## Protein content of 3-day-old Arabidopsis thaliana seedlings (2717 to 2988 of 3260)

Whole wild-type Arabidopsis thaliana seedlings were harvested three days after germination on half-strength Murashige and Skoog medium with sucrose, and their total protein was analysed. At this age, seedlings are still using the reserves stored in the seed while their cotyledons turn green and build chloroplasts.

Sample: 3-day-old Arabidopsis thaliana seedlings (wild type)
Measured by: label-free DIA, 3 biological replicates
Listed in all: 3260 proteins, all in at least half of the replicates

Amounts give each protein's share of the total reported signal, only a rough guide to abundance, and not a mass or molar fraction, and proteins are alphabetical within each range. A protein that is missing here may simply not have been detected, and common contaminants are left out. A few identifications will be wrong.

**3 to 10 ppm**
5MAT, Malonyl-CoA:anthocyanidin 5-O-glucoside-6''-O-malonyltransferase [Q9LJB4]
ABCC3, ABC transporter C family member 3 [Q9LK64]
ABCF5, ABC transporter F family member 5 [Q9LV93]
ACA10, Calcium-transporting ATPase 10, plasma membrane-type [Q9SZR1]
AGM1, Arabinogalactan O-methyltransferase 1 [Q9C7F9]
AKR4C9, NADPH-dependent aldo-keto reductase, chloroplastic [Q0PGJ6]
ASA2, Anthranilate synthase alpha subunit 2, chloroplastic [P32069]
At1g09900, Pentatricopeptide repeat-containing protein At1g09900 [Q3EDF8]
At1g11905, Endoplasmic reticulum transmembrane protein [AT1G11905]
At1g14710, (thale cress) hypothetical protein [AT1G14710]
At1g18250, Thaumatin-like protein [P50699]
At1g19450, Sugar transporter ERD6-like 4 [Q93YP9]
At1g22440, Alcohol dehydrogenase-like 2 [Q9SK87]
At1g23180, ARM repeat superfamily protein [AT1G23180]
At1g24050, At1g24050/T23E23_11 [AT1G24050]
At1g29090, Uncharacterized protein [AT1G29090]
At1g29320, At1g29320 [AT1G29320]
At1g33780, Electron transporter, putative (DUF179) [AT1G33780]
At1g44835, YbaK/aminoacyl-tRNA synthetase-associated domain-containing protein [AT1G44835]
At1g48570, RanBP2-type domain-containing protein [AT1G48570]
At1g56700, Peptidase C15, pyroglutamyl peptidase I-like protein [AT1G56700]
At1g60070, AP-1 complex subunit gamma-2 [Q9ZUI6]
At1g63010, SPX domain-containing membrane protein At1g63010 [Q2V4F9]
At1g63780, Putative U3 small nucleolar ribonucleoprotein [AT1G63780]
At1g65020, At1g65020 [AT1G65020]
At2g01410, NHL domain-containing protein [AT2G01410]
At2g03640, At2g03640 [AT2G03640]
At2g03820, 60S ribosomal export protein NMD3 [AT2G03820]
At2g10940, At2g10940/F15K19.1 [AT2G10940]
At2g16940, At2g16940 [AT2G16940]
At2g18510, Splicing factor 3B subunit 4 [AT2G18510]
At2g22400, Uncharacterized protein At2g22400 [AT2G22400]
At2g25355, Ribosomal RNA-processing protein 40 [AT2G25355]
At2g34050, ATP synthase mitochondrial F1 complex assembly factor 1 [AT2G34050]
At2g34310, Uncharacterized protein [AT2G34310]
At2g35800, EF-hand domain-containing protein [AT2G35800]
At2g36835, (thale cress) hypothetical protein [AT2G36835]
At2g41950, At2g41950/T6D20.26 [AT2G41950]
At2g44760, Dihydroorotate dehydrogenase (DUF3598) [AT2G44760]
At2g47630, Serine aminopeptidase S33 domain-containing protein [AT2G47630]
At3g02740, Peptidase A1 domain-containing protein [AT3G02740]
AT3G11070.1
AT3G13180.1
At3g19340, Aminopeptidase (DUF3754) [AT3G19340]
At3g20920, Translocation protein SEC62 [AT3G20920]
At3g22520, DUF7081 domain-containing protein [AT3G22520]
At3g22850, (thale cress) hypothetical protein [AT3G22850]
At3g23530, AT3g23510/MEE5_5 [AT3G23530]
At3g26560, Probable pre-mRNA-splicing factor ATP-dependent RNA helicase DEAH5 [Q38953]
At3g30841, Metalloenzyme domain-containing protein [AT3G30841]
At3g33530, Transducin family protein / WD-40 repeat family protein [AT3G33530]
AT3G48720.1
At3g50270, HXXXD-type acyl-transferase family protein [AT3G50270]
At3g56130, Lipoyl-binding domain-containing protein [AT3G56130]
AT3G59870.1
At4g02340, soluble epoxide hydrolase [AT4G02340]
At4g08350, Putative transcription elongation factor SPT5 homolog 1 [Q9STN3]
At4g13720, Inosine triphosphate pyrophosphatase [Q8L968]
At4g14360, Probable methyltransferase PMT3 [Q93YV7]
At4g15770, At4g15770 [AT4G15770]
At4g16800, Probable enoyl-CoA hydratase 2, mitochondrial [F4JML5]
At4g18905, Transducin/WD40 repeat-like superfamily protein [AT4G18905]
AT4G22720.1
At4g23620, Ribosomal protein L25/Gln-tRNA synthetase, anti-codon-binding domain-containing protein [AT4G23620]
At4g27680, 26S proteasome regulatory particle chain RPT6-like protein [AT4G27680]
At4g28706, PfkB-like carbohydrate kinase family protein [AT4G28706]
At4g28780, GDSL esterase/lipase At4g28780 [Q9SVU5]
At4g29400, Oxidoreductase/transition metal ion-binding protein (DUF3531) [AT4G29400]
At4g29670, Thioredoxin-like 2-2, chloroplastic [Q8LCT3]
At4g31210, DNA topoisomerase [AT4G31210]
At4g31790, Probable diphthine methyl ester synthase [O81769]
At4g34730, Probable ribosome-binding factor A, chloroplastic [O65693]
At4g34920, Phosphatidylinositol-specific phospholipase C X domain-containing protein [AT4G34920]
At4g36080, ATM-like protein [AT4G36080]
At5g02940, Putative ion channel POLLUX-like 1 [Q8VZM7]
AT5G06260.1
At5g08100, Isoaspartyl peptidase/L-asparaginase 1 [P50287]
AT5G11480.1
At5g16040, At5g16040 [AT5G16040]
At5g16150, Plastidic glucose transporter 4 [Q56ZZ7]
At5g16810, Protein kinase domain-containing protein [AT5G16810]
At5g24260, At5g24260 [AT5G24260]
At5g39080, Uncharacterized protein [AT5G39080]
At5g43745, Putative ion channel POLLUX-like 2 [Q940Y9]
At5g58090, Glucan endo-1,3-beta-glucosidase 6 [Q93Z08]
AT5G64420.1
AT5G65760.1
At5g65840, Thioredoxin superfamily protein [AT5G65840]
AXR1, NEDD8-activating enzyme E1 regulatory subunit AXR1 [P42744]
BCE2, Lipoamide acyltransferase component of branched-chain alpha-keto acid dehydrogenase complex, mitochondrial [Q9M7Z1]
BRR2C, DExH-box ATP-dependent RNA helicase DExH14 [Q9FNQ1]
C50, Chaperone protein dnaJ 50 [Q8GUN6]
CALS12, Callose synthase 12 [Q9ZT82]
CBSCBS2, SNF1-related protein kinase regulatory subunit gamma-1-like [Q9CAR3]
CEP3, KDEL-tailed cysteine endopeptidase CEP3 [Q9STL5]
CEQORH, Chloroplast envelope quinone oxidoreductase homolog [Q9SV68]
CESA6, Cellulose synthase A catalytic subunit 6 [UDP-forming] [Q94JQ6]
CHER1, Choline transporter protein 1 [Q94AN2]
CPA, N-carbamoylputrescine amidase [Q8VYF5]
CPSF100, Cleavage and polyadenylation specificity factor subunit 2 [Q9LKF9]
CUL4, Cullin-4 [Q8LGH4]
CYB561A, Transmembrane ascorbate ferrireductase 1 [Q8L856]
CYCLASE1, Cyclase-like protein 1 [Q93V74]
DCL, Protein DCL homolog, chloroplastic [Q9C642]
DEGP8, Protease Do-like 8, chloroplastic [Q9LU10]
EIF2B, Eukaryotic translation initiation factor 2 subunit beta [Q41969]
EMB2001, GTP-binding protein At2g22870 [O81004]
EMB2369, Leucine--tRNA ligase, chloroplastic/mitochondrial [Q9XEA0]
ENO3, Cytosolic enolase 3 [Q9ZW34]
ERDJ2A, DnaJ protein ERDJ2A [Q0WT48]
EXO70A1, Exocyst complex component EXO70A1 [Q9LZD3]
FAD7, sn-2 acyl-lipid omega-3 desaturase (ferredoxin), chloroplastic [P46310]
FMOGS-OX5, Flavin-containing monooxygenase FMO GS-OX5 [A8MRX0]
GAMMA-ADR, AP-1 complex subunit gamma-1 [Q84K16]
GASA4, Gibberellin-regulated protein 4 [P46690]
GC1, Epimerase family protein SDR39U1 homolog, chloroplastic [Q9SJU9]
GGAT2, Glutamate--glyoxylate aminotransferase 2 [Q9S7E9]
GLO5, Glycolate oxidase 3 [O49506]
GRP23, Pentatricopeptide repeat-containing protein At1g10270 [Q9SY69]
GRXS14, Monothiol glutaredoxin-S14, chloroplastic [Q84Y95]
GSTU1, Glutathione S-transferase U1 [Q9ZW30]
GSTU17, Glutathione S-transferase U17 [Q9FUS8]
GULLO2, L-gulonolactone oxidase 2 [Q6NQ66]
HAG2, Histone acetyltransferase type B catalytic subunit [Q9FJT8]
HIR1, Hypersensitive-induced response protein 1 [Q9FM19]
HISN3, 1-(5-phosphoribosyl)-5-[(5-phosphoribosylamino)methylideneamino] imidazole-4-carboxamide isomerase HISN3, chloroplastic [O82782]
HISN7, Bifunctional phosphatase IMPL2, chloroplastic [Q6NPM8]
HSP15.7, 15.7 kDa heat shock protein, peroxisomal [Q9FHQ3]
HSP23.5, 23.5 kDa heat shock protein, mitochondrial [Q9FGM9]
HTH, Protein HOTHEAD [Q9S746]
IMP1B, Mitochondrial ATP-independent inner membrane protease subunit 2 [Q84VZ6]
IMPA3, Importin subunit alpha-3 [O04294]
INVE, Alkaline/neutral invertase E, chloroplastic [Q9FK88]
IQD2, Protein IQ-DOMAIN 2 [Q93ZH7]
KCS16, 3-ketoacyl-CoA synthase 16 [Q9SYZ0]
KEA1, K(+) efflux antiporter 1, chloroplastic [Q9ZTZ7]
KING1, SNF1-related protein kinase regulatory subunit gamma-1 [Q8LBB2]
LACS2, Long chain acyl-CoA synthetase 2 [Q9XIA9]
LAP3, Leucine aminopeptidase 3, chloroplastic [Q8RX72]
LARP1C, La-related protein 1C [Q94K80]
LCY1, Lycopene beta cyclase, chloroplastic [Q38933]
LEA46, Late embryogenesis abundant protein 46 [Q9FG31]
LOG8, Cytokinin riboside 5'-monophosphate phosphoribohydrolase LOG8 [Q84MC2]
LQY1, Protein disulfide-isomerase LQY1, chloroplastic [Q8GSJ6]
MEFG2, Elongation factor G-2, mitochondrial [F4IW10]
MES3, Methylesterase 3 [O80477]
MTV1, Protein MODIFIED TRANSPORT TO THE VACUOLE 1 [Q9C5H4]
MTX1, Mitochondrial outer membrane import complex protein METAXIN [O64471]
NAP1;2, Nucleosome assembly protein 1;2 [Q9ZUP3]
NCA1, Protein NCA1 [Q9M2V1]
NCBP, Eukaryotic translation initiation factor NCBP [Q9FK59]
ndhA, NAD(P)H-quinone oxidoreductase subunit 1, chloroplastic [Q37165]
ndhU, NAD(P)H-quinone oxidoreductase subunit U, chloroplastic [Q84VQ4]
NOA1, NO-associated protein 1, chloroplastic/mitochondrial [Q66GP9]
NUDT14, Nudix hydrolase 14, chloroplastic [Q9SZ63]
NUDT23, Nudix hydrolase 23, chloroplastic [P93740]
NUP205, Nuclear pore complex protein NUP205 [F4KBW6]
OBL1, Triacylglycerol lipase OBL1 [F4JFU8]
P4H10, Probable prolyl 4-hydroxylase 10 [F4JZ24]
PAE12, Pectin acetylesterase 12 [Q9SFF6]
PATL4, Patellin-4 [Q94C59]
PCS1, Glutathione gamma-glutamylcysteinyltransferase 1 [Q9S7Z3]
PDIL5-4, Protein disulfide-isomerase 5-4 [Q9T042]
PER17, Peroxidase 17 [Q9SJZ2]
PEX11E, Peroxisomal membrane protein 11E [Q84JW1]
PEX22, Peroxisome biogenesis protein 22 [Q9LSX7]
PFK5, ATP-dependent 6-phosphofructokinase 5, chloroplastic [Q8VYN6]
PME31, Pectinesterase 31 [Q9LVQ0]
PPT1, Phosphoenolpyruvate/phosphate translocator 1, chloroplastic [Q8RXN3]
PSL4, Glucosidase 2 subunit beta [Q9FM96]
PYD2, Dihydropyrimidinase [Q9FMP3]
RABB1B, Ras-related protein RABB1b [Q38922]
RBP47C, Polyadenylate-binding protein RBP47C [Q9SX79]
RGTA1, Geranylgeranyl transferase type-2 subunit alpha 1 [Q8VYB7]
RGTB1, Geranylgeranyl transferase type-2 subunit beta 1 [Q84J75]
RNR2A, Ribonucleoside-diphosphate reductase small chain A [P50651]
RP1, Pyruvate, phosphate dikinase regulatory protein 1, chloroplastic [O49562]
SBE3, 1,4-alpha-glucan-branching enzyme 3, chloroplastic/amyloplastic [D2WL32]
SBP2, Selenium-binding protein 2 [Q93WN0]
SCPL8, Serine carboxypeptidase-like 8 [Q8RUW5]
SEC23D, Protein transport protein SEC23 D [Q9ZQH3]
SEC8, Exocyst complex component SEC8 [Q93YU5]
SEH1, Protein SEH1 [Q93VR9]
SGT1B, Protein SGT1 homolog B [Q9SUT5]
SKL1, Probable inactive shikimate kinase like 1, chloroplastic [Q9LW20]
SPS3, Solanesyl diphosphate synthase 3, chloroplastic/mitochondrial [Q5HZ00]
SQS1, Squalene synthase 1 [P53799]
SSL3, Protein STRICTOSIDINE SYNTHASE-LIKE 3 [Q8VWF6]
SUC1, Sucrose transport protein SUC1 [Q39232]
SYP51, Syntaxin-51 [Q9SA23]
TAT, Tyrosine aminotransferase [Q9LVY1]
TK1B, Thymidine kinase b [F4KBF5]
TOC34, Translocase of chloroplast 34, chloroplastic [Q38906]
TYW1, S-adenosyl-L-methionine-dependent tRNA 4-demethylwyosine synthase [Q8RXN5]
UGT75C1, UDP-glycosyltransferase 75C1 [Q0WW21]
UPL3, E3 ubiquitin-protein ligase UPL3 [Q6WWW4]
VAC14, Protein VAC14 homolog [Q9ZU97]
XTH14, Xyloglucan endotransglucosylase/hydrolase protein 14 [Q9ZSU4]
YAO, U3 snoRNP-associated protein-like YAO [Q9M0V4]

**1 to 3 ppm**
AAE1, Butanoate--CoA ligase AAE1 [F4HUK6]
ABC1K3, Protein ACTIVITY OF BC1 COMPLEX KINASE 3, chloroplastic [Q9MA15]
ABCG37, ABC transporter G family member 37 [Q9LFH0]
AK1, Aspartokinase 1, chloroplastic [Q9LYU8]
ALDH3I1, Aldehyde dehydrogenase family 3 member I1, chloroplastic [Q8W033]
At1g19130, RmlC-like jelly roll fold protein [AT1G19130]
At1g30440, BTB/POZ domain-containing protein At1g30440 [Q9S9Q9]
At2g29340, Tropinone reductase homolog At2g29340 [F4IKM1]
At2g36290, Alpha/beta-Hydrolases superfamily protein [AT2G36290]
At2g45640, Histone deacetylase complex subunit SAP18 [O64644]
At3g02650, Small ribosomal subunit protein mS80 (rPPR6) [P0C896]
AT3G07720.1
AT3G11450.1
At3g12010, C18orf8 [AT3G12010]
At3g13160, Small ribosomal subunit protein mS79 (rPPR3b) [Q9LK57]
At3g26410, Uncharacterized protein At3g26410 [AT3G26410]
At3g47000, Glycosyl hydrolase family protein [AT3G47000]
At3g59500, Integral membrane HRF1 family protein [AT3G59500]
At4g00090, AT4g00090/F6N15_8 [AT4G00090]
At4g29270, Acid phosphatase [AT4G29270]
At4g32605, AT4G32605 protein [AT4G32605]
At5g03900, Uncharacterized protein At5g03900, chloroplastic [Q8GW20]
At5g20060, Alpha/beta-Hydrolases superfamily protein [AT5G20060]
At5g38520, AB hydrolase-1 domain-containing protein [AT5G38520]
AT5G47420.1
At5g55050, GDSL esterase/lipase At5g55050 [Q9FIA1]
At5g58640, (thale cress) hypothetical protein [AT5G58640]
At5g65490, Protein ecdysoneless homolog [Q9LSM5]
AXR4, Protein AUXIN RESPONSE 4 [Q9FZ33]
BAM3, Beta-amylase 3, chloroplastic [O23553]
CAR8/CAR1, Protein C2-DOMAIN ABA-RELATED 8 [O49303]
CML20, Probable calcium-binding protein CML20 [O82659]
COG8, Conserved oligomeric Golgi complex subunit 8 [Q84K25]
CRP1, Pentatricopeptide repeat-containing protein At5g42310, chloroplastic [Q8L844]
CRT3, Calreticulin-3 [O04153]
CXE4, Probable carboxylesterase 4, mitochondrial [Q9FX93]
DJ1C, Protein DJ-1 homolog C [Q8VY09]
EIF4E1, Eukaryotic translation initiation factor 4E-1 [O23252]
EXL2, Protein EXORDIUM-like 2 [Q9FE06]
GAUT9, Probable galacturonosyltransferase 9 [Q9FWA4]
GLX2-4, Probable hydroxyacylglutathione hydrolase 2, chloroplastic [Q8LDW8]
GPX3, Probable glutathione peroxidase 3, mitochondrial [O22850]
GSNAP, Gamma-soluble NSF attachment protein [Q9SPE5]
GSTT1, Glutathione S-transferase T1 [Q9ZRT5]
HOP3, Hsp70-Hsp90 organizing protein 3 [Q9STH1]
HP30-2, Chloroplastic import inner membrane translocase subunit HP30-2 [Q9FLT9]
KLCR1, Protein KINESIN LIGHT CHAIN-RELATED 1 [O81629]
MAP1D, Methionine aminopeptidase 1D, chloroplastic/mitochondrial [Q9FV50]
MAPDA, N6-mAMP deaminase [Q8LPL7]
MSRB5, Peptide methionine sulfoxide reductase B5 [Q9ZS91]
NUA, Nuclear-pore anchor [A4GSN8]
NUP98A, Nuclear pore complex protein NUP98A [Q8RY25]
OTP51, Pentatricopeptide repeat-containing protein At2g15820, chloroplastic [Q9XIL5]
P4H4, Probable prolyl 4-hydroxylase 4 [Q8LAN3]
PAP1, Probable plastid-lipid-associated protein 1, chloroplastic [O81439]
PER71, Peroxidase 71 [Q43387]
PES1, Phytyl ester synthase 1, chloroplastic [Q9ZVN2]
PHB4, Prohibitin-4, mitochondrial [Q9LK25]
PHT4;4, Ascorbate transporter, chloroplastic [Q8GX78]
PPR336, Small ribosomal subunit protein mS86 (rPPR1) [Q8LE47]
PRS5, Ribose-phosphate pyrophosphokinase 5, chloroplastic [O64888]
PUMY, Pseudouridine-5'-phosphate glycosidase [Q84K35]
RABF2B, Ras-related protein RABF2b [Q9SN68]
RPL3B, Large ribosomal subunit protein uL3m [Q9LRN8]
SQD2, Sulfoquinovosyl transferase SQD2 [Q8S4F6]
STY46, Serine/threonine-protein kinase STY46 [F4JTP5]
TFCB, Tubulin-folding cofactor B [Q67Z52]
TIM23-2, Mitochondrial import inner membrane translocase subunit TIM23-2 [Q38820]
TMK1, Receptor protein kinase TMK1 [P43298]
TRS130, Trafficking protein particle complex II-specific subunit 130 homolog [F4K0C4]
VAMP711, Vesicle-associated membrane protein 711 [O49377]
VPS51, Vacuolar protein sorting-associated protein 51 homolog [Q0WQ75]
XXT2, Xyloglucan 6-xylosyltransferase 2 [O22775]